Title: Uncharacterized protein (ZMO1129), Zymomonas mobilis

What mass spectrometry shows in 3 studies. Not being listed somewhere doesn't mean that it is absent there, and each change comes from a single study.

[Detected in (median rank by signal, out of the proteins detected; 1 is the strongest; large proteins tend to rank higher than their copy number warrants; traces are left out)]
cultured cells — no. 1200 of 1700 (1 study)

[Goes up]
cell pellets of Zymomonas mobilis ZM4 expressing Caulobacter crescentus glycosyl hydrolase GH3; cellobiose-adapted growth vs glucose growth: quantified only in cellobiose (n=3)

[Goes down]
Zymomonas mobilis ZM4 cultures grown anaerobically; 0.8 M ethanol vs untreated minimal medium: 1.6× (n=3)